Quinolinic acid

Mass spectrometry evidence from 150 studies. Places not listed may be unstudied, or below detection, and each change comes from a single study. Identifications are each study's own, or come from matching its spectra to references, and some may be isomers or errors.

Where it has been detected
* blood plasma (Homo sapiens) — 22 studies
* blood plasma (Mus musculus) — 12 studies
* blood serum (Mus musculus) — 10 studies
* liver (Mus musculus) — 10 studies
* feces (Homo sapiens) — 8 studies
* urine (Homo sapiens) — 7 studies
* blood serum (Homo sapiens) — 7 studies
* cecal contents (Mus musculus) — 7 studies
* feces (Mus musculus) — 5 studies
* lung (Mus musculus) — 3 studies
* spleen (Mus musculus) — 3 studies
* blood plasma (Rattus norvegicus) — 3 studies
* cultured cells (Saccharomyces cerevisiae) — 3 studies
* feces (microbial community with Homo sapiens) — 3 studies
* uterine fluid (Bos taurus) — 2 studies
* larva (Danio rerio) — 2 studies
* pancreas (Homo sapiens) — 2 studies
* cerebrospinal fluid (Homo sapiens) — 2 studies
* kidney (Mus musculus) — 2 studies
* cecum (Mus musculus) — 2 studies
* colon contents (Mus musculus) — 2 studies
* bone marrow-derived macrophages (Mus musculus) — 2 studies
* cerebrospinal fluid (Mus musculus) — 2 studies
* right ventricle (Rattus norvegicus) — 2 studies
* blood plasma (Bos taurus) — 1 study
* L1 larva (Caenorhabditis elegans) — 1 study
* brain (Danio rerio) — 1 study
* eye (Danio rerio) — 1 study
* fin (Danio rerio) — 1 study
* heart (Danio rerio) — 1 study
* intestine (Danio rerio) — 1 study
* liver (Danio rerio) — 1 study
* muscle (Danio rerio) — 1 study
* blood serum (Danio rerio) — 1 study
* cord blood serum (Homo sapiens) — 1 study
* breast milk (Homo sapiens) — 1 study
* blood serum (Homo sapiens with Plasmodium falciparum) — 1 study
* liver (Homo sapiens) — 1 study
* fibroblasts (Homo sapiens) — 1 study
* OVCAR-8 cells (Homo sapiens) — 1 study
* NCI/ADR-RES cells (Homo sapiens) — 1 study
* MCF7 cells (Homo sapiens) — 1 study
* HOG cells (Homo sapiens) — 1 study
* neutrophils (Homo sapiens) — 1 study
* UOK262 cells (Homo sapiens) — 1 study
* amniotic fluid (Homo sapiens) — 1 study
* prostate tumor xenograft (Homo sapiens with Mus musculus) — 1 study
* K562 cells (Homo sapiens) — 1 study
* rectal tumor (Homo sapiens) — 1 study
* MDA-MB-453 cells (Homo sapiens) — 1 study
* lymphoblastoid cells (Homo sapiens) — 1 study
* MIA PaCa-2 cells (Homo sapiens) — 1 study
* blood (Homo sapiens) — 1 study
* platelets (Homo sapiens) — 1 study
* clear cell renal cell carcinoma (Homo sapiens) — 1 study
* kidney (Homo sapiens) — 1 study
* SEM cells (Homo sapiens) — 1 study
* gut (Mus musculus) — 1 study
* feces (Mus musculus with Bacteroides acidifaciens) — 1 study
* feces (Mus musculus with Clostridia) — 1 study
* feces (Mus musculus with Escherichia coli) — 1 study
* cecal contents (Mus musculus with Clostridioides difficile) — 1 study
* kidney cortex (Mus musculus) — 1 study
* cecal contents (Mus musculus with Bacteroides thetaiotaomicron with Clostridium sporogenes with Escherichia coli) — 1 study
* cecal contents (Mus musculus with Bacteroides thetaiotaomicron with Clostridium sporogenes with Escherichia coli with Clostridioides difficile) — 1 study
* blood plasma (Mus musculus with Plasmodium chabaudi) — 1 study
* CD4+ T cells (Mus musculus) — 1 study
* stress erythroid progenitors (Mus musculus) — 1 study
* red blood cells (Mus musculus) — 1 study
* heart (Mus musculus) — 1 study
* duodenum (Mus musculus) — 1 study
* brain (Mus musculus) — 1 study
* colon (Mus musculus) — 1 study
* skeletal muscle (tibialis anterior) (Mus musculus) — 1 study
* skeletal muscle (upper arm) (Mus musculus) — 1 study
* cecum (Mus musculus with Escherichia coli) — 1 study
* hematopoietic stem and progenitor cells (Mus musculus) — 1 study
* cecum (Mus musculus with microbial community) — 1 study
* kidney epithelial cells (Mus musculus) — 1 study
* spleen B cells (Mus musculus) — 1 study
* tumor-associated myeloid cells (Mus musculus) — 1 study
* blood CD8+ T cells (Mus musculus) — 1 study
* choroid plexus (Mus musculus) — 1 study
* hippocampus (Mus musculus) — 1 study
* cultured kidney cells (Mus musculus) — 1 study
* fetal brain (Mus musculus) — 1 study
* fetal heart (Mus musculus) — 1 study
* fetal liver (Mus musculus) — 1 study
* placenta (Mus musculus) — 1 study
* MEL cells (Mus musculus) — 1 study
* embryonic liver (Mus musculus) — 1 study
* embryonic cerebrospinal fluid (Mus musculus) — 1 study
* colon mucosa (Mus musculus) — 1 study
* bladder (Mus musculus) — 1 study
* thymus (Mus musculus) — 1 study
* pancreas (Mus musculus) — 1 study
* stomach contents (Mus musculus) — 1 study
* proximal small intestine contents (Mus musculus) — 1 study
* mid small intestine contents (Mus musculus) — 1 study
* distal small intestine contents (Mus musculus) — 1 study
* bronchoalveolar lavage fluid (Mus musculus) — 1 study
* portal vein plasma (Mus musculus) — 1 study
* edible part (Musa acuminata) — 1 study
* infected red blood cells (Plasmodium falciparum with Homo sapiens) — 1 study
* cultured cells (Porphyromonas gingivalis) — 1 study
* edible part (Pyrus communis) — 1 study
* liver (Rattus norvegicus) — 1 study
* urine (Rattus norvegicus) — 1 study
* cerebral cortex (Rattus norvegicus) — 1 study
* INS-1 832/13 cells (Rattus norvegicus) — 1 study
* feces (Sus scrofa) — 1 study
* feces (Sus scrofa with Escherichia coli) — 1 study
* small intestine contents (microbial community with Mus musculus) — 1 study
* cecal contents (microbial community with Mus musculus) — 1 study
* cecal microbiota (microbial community) — 1 study
* feces (microbial community with Mus musculus) — 1 study

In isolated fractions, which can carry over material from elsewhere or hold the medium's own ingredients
* breast milk, fat fraction (Homo sapiens) — 1 study
* breast milk, skim fraction (Homo sapiens) — 1 study
* cardiac fibroblasts, culture medium (Homo sapiens) — 1 study
* SUM159PT cells, culture medium (Homo sapiens) — 1 study
* culture medium (Homo sapiens) — 1 study
* CAR-T cells, culture medium (Homo sapiens) — 1 study
* culture medium (Mus musculus) — 1 study
* cultured cells, culture medium (Veillonella parvula) — 1 study
* reactor water, culture medium (microbial community) — 1 study

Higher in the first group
* 24-month-old vs 3-month-old, in bladder of female C57BL/6NCrl mice: 1.7x (n=7)
* trisomy 21 vs euploid controls, in plasma from people: 1.9x (n=48)
* obesity without neuropathy vs lean controls, in blood plasma of obese adults vs blood plasma of lean adults without neuropathy: 2.3x (n=43)
* obese with neuropathy vs lean controls, in blood plasma of obese adults vs blood plasma of lean adults without neuropathy: 2x (n=43)
* melioidosis vs Escherichia coli infection, in blood plasma of adult patients hospitalized with suspected infection and control participants: 2.1x (n=22)
* 24-month-old vs 3-month-old, in blood plasma of female C57BL/6NCrl mice: 2.6x (n=7)
* high-fat diet vs chow diet, in cardiac puncture plasma of male C57BL/6J mice: 1.7x (n=8)
* Plasmodium falciparum malaria vs before infection, in serum of children: 1.6x (n=99)
* Fbxo7 LacZ/LacZ mutant vs wild type, both activated for 48 h, in CD4+ T cells isolated from spleens of Fbxo7 LacZ mice and activated in culture with anti-CD3 and anti-CD28: 1.7x (n=6)
* embryonic (E14.5) CSF vs adult female CSF, both frozen, in frozen cerebrospinal fluid of CD-1 mice vs frozen cerebrospinal fluid of adult CD-1 mice: quantified only in Embryo frozen (n=4)
* histone H3 H113N mutant vs wild type, in Saccharomyces cerevisiae cells grown in synthetic complete medium: 2.5x (n=5)
* 4 h methionine removal vs 0 h (methionine-supplemented), in met6 knockout Saccharomyces cerevisiae CEN.PK cells: 2.6x (n=3)
* 15 h methionine removal vs 0 h (methionine-supplemented), in met6 knockout Saccharomyces cerevisiae CEN.PK cells: 2.1x (n=3)
* 4 h after SAM withdrawal vs 0 h, in SAM1 SAM2 double-knockout Saccharomyces cerevisiae cells (CEN.PK): 1.9x (n=3)
* 6 h after SAM withdrawal vs 0 h, in SAM1 SAM2 double-knockout Saccharomyces cerevisiae cells (CEN.PK): 2.4x (n=3)
* BAY 2402234 vs DMSO, in empty-vector cells, in human HOG oligodendroglioma cells expressing empty vector: 2.1x (n=8)
* 24-month-old vs 3-month-old, in kidney of female C57BL/6NCrl mice: 2.4x (n=7)
* 24-month-old vs 3-month-old, in kidney of male C57BL/6NCrl mice: 2.4x (n=7)
* ndufs2-/- vs wild type, in whole 7-day-old zebrafish larvae: 1.8x (n=3)
* 24-month-old vs 3-month-old, in liver of female C57BL/6NCrl mice: 2.1x (n=7)
* high-fat diet vs normal chow diet, in liver of adult male and female C57BL/6J mice: 2x (n=39)
* LPS and immune complexes for 24 h vs M0 (M-CSF only), in human macrophages differentiated in culture from CD14+ blood monocytes with M-CSF: 22x (n=3)
* IFN-gamma and LPS for 24 h vs M0 (M-CSF only), in human macrophages differentiated in culture from CD14+ blood monocytes with M-CSF: 27x (n=3)
* IFN-gamma and LPS for 72 h vs M0 (M-CSF only), in human macrophages differentiated in culture from CD14+ blood monocytes with M-CSF: 57x (n=3)

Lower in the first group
* albiflorin vs saline, in chronically stressed rats, in plasma of adult male Sprague-Dawley rats: 3.1x (n=8)
* recurrent angina vs angina-free at 9 months after PCI, in blood plasma of patients with stable angina after percutaneous coronary intervention: 1.6x (n=210)
* high-fat diet for 10 weeks vs chow diet, both in adult mice, in blood plasma of male C57BL/6 mice: 2.7x (n=10)
* 30 h after C. difficile challenge vs before challenge, in cecal content of cefoperazone-treated adult C57BL/6 mice: 7.5x (n=7)
* 11 Gy irradiation vs not irradiated, both after saline infusion, in colon of mice: 2.8x (n=4)
* GSH1 deletion vs wild type, in Saccharomyces cerevisiae cells grown in synthetic complete medium: 2.2x (n=5)
* 11 Gy irradiation vs not irradiated, both after iron dextran infusion, in stool of mice: 16x (n=5)
* age 2 months vs birth, in feces of infants and young children: 8.9x (n=40)
* age 6 months vs birth, in feces of infants and young children: 10x (n=40)
* age 24 months vs birth, in feces of infants and young children: 12x (n=40)
* 14 months vs 6 months of age, in feces of children: 2.5x (n=192)
* Altered Schaedler Flora colonization vs germ-free, in feces of adult C57BL/6 mice: 2x (n=7)
* 11 Gy irradiation vs no irradiation, both after saline infusion, in liver of adult mice: 3.7x (n=4)
* high-fat diet with 1.5% BHA vs high-fat diet alone, in liver of adult male and female C57BL/6J mice: 1.6x (n=14)
* 100 nM folic acid for 2 days vs 2,000 nM folic acid, in mouse erythroleukemia (MEL) cells in culture: 1.9x (n=4)
* 100 nM folic acid for 4 days vs 2,000 nM folic acid, in mouse erythroleukemia (MEL) cells in culture: 2.5x (n=4)
* 100 nM folic acid for 6 days vs 2,000 nM folic acid, in mouse erythroleukemia (MEL) cells in culture: 2.3x (n=3)
* chemoresistant NCI/ADR-RES vs chemosensitive parental OVCAR-8 cells, in human NCI/ADR-RES cancer cells vs human OVCAR-8 ovarian cancer cells: 2.5x (n=4)
* 7 Gy irradiation vs not irradiated, both saline-infused, in spleen of mice: 5.1x (n=4)
* 8 Gy irradiation vs not irradiated, both saline-infused, in spleen of mice: 6.7x (n=4)
* 9 Gy irradiation vs not irradiated, both saline-infused, in spleen of mice: 5x (n=4)
* 10 Gy irradiation vs not irradiated, both saline-infused, in spleen of mice: 5.6x (n=4); this study has 6 more such comparisons
* Berkeley sickle cell disease model vs wild type, in spleen of aged C57BL/6 mice: 3.2x (n=8)
* HbbTh3/+ beta-thalassemia model vs wild type, in spleen of aged C57BL/6 mice: 2.5x (n=9)